**Portal vein versus cardiac blood plasma metabolites in chow-fed male C57BL/6J mice (HILIC negative mode)**

The portal vein carries blood from the intestine to the liver, so it is rich in absorbed nutrients, reabsorbed bile acids and products of gut bacteria. Cardiac puncture blood reflects the systemic circulation after hepatic extraction. Portal and cardiac blood were taken from the same chow-fed male C57BL/6J mice after a two-hour fast, and plasma was profiled by HILIC LC-MS in negative ion mode.

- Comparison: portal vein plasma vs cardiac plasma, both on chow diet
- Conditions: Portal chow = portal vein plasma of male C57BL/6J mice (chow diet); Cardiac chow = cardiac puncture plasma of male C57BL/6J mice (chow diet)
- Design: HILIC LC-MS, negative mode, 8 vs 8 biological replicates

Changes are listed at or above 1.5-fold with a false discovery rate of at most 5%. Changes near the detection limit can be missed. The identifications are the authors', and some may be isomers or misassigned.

Of 94 compounds tested, 12 were higher and 11 lower in “Portal chow” than in “Cardiac chow”.

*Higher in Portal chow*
Molecule,Factor,Consistent replicates
Taurocholic acid,22x,8/8
Taurodeoxycholic acid or Taurochenodeoxycholic acid,17x,8/8
Butyric acid,8.5x,8/8
N-Acetylglutamic acid,4.5x,7/8
2-Phosphoglyceric acid,3.2x,8/8
3-Phosphoglyceric acid,2.7x,8/8
Glutathione disulfide,2.7x,7/8
Aspartic acid,2.6x,8/8
Aconitic acid,1.7x,7/8
2-Hydroxyglutaric acid,1.7x,8/8
Mesaconic acid,1.6x,8/8
3-Methyladipic acid or Pimelic acid,1.5x,8/8

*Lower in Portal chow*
Name,Factor,Consistent replicates
AMP,3.8x,6/8
UMP,3x,6/8
10Z-Heptadecenoic acid,2.7x,7/8
Docosapentaenoic acid,2.6x,8/8
Arginine,2.6x,8/8
Eicosapentaenoic acid,2.3x,8/8
Cytidine,2x,8/8
Pentose phosphate,1.8x,7/8
Glutamine,1.7x,8/8
2-Aminooctanoic acid,1.6x,8/8
Cystine,1.5x,7/8

Taurine-conjugated bile acids are about 17- to 22-fold higher in portal blood, and butyrate, a short-chain fatty acid made by gut bacteria, is about 8-fold higher. Both are largely cleared by the liver on first pass. AMP, UMP and the omega-3 fatty acids eicosapentaenoic and docosapentaenoic acid are higher in cardiac blood.